## C8H1orf123 – CXXC motif containing zinc binding protein, Gallus gallus [R4GKJ0]

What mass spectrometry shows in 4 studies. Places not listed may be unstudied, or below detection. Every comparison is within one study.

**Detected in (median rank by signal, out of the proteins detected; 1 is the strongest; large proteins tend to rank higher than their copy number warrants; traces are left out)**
• DT40 cells	rank 1700 of 6100 (1 study)
• chondrogenic micromass culture	rank 2300 of 5900 (1 study)
• bursa of Fabricius (Gallus gallus with Reticuloendotheliosis virus)	rank 2700 of 5600 (1 study)

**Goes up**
• day 6 vs day 1 of chondrogenic culture [chondrogenic micromass cultures from chicken embryonic limb bud chondroprogenitor cells]: 2-fold (n=3)

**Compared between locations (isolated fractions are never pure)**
• migrasomes (collagen) vs cell body [Gallus gallus embryo cells]: 1.5-fold lower (n=3)
• migrasomes (trypsin) vs cell body [Gallus gallus embryo cells]: 1.7-fold lower (n=2)